**Salmo salar 60S ribosomal protein L28 (rpl28) [B5DGI1]**

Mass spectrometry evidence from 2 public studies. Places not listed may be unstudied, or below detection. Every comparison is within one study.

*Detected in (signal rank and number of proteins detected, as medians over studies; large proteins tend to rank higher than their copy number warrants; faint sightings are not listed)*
* pituitary gland	no. 700 of 9400 (1 study)
* skin mucus	no. 270 of 860 (1 study)
* telencephalon	no. 2000 of 9700 (1 study)
* optic tectum	no. 5200 of 9400 (1 study)